**Pseudomonas putida PP_0175 Transcriptional regulator**

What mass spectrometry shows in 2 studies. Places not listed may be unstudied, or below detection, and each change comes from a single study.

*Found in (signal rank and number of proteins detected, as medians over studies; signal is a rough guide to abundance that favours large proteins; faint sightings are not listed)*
cultured cells  rank 1300 of 1800 (1 study)

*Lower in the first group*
0.5 uM PQQ vs DMSO, start-phase culture, in Pseudomonas putida KT2440 cells: 1.8× (n=4)
50 uM PQQ vs DMSO, start-phase culture, in Pseudomonas putida KT2440 cells: 2.5× (n=4)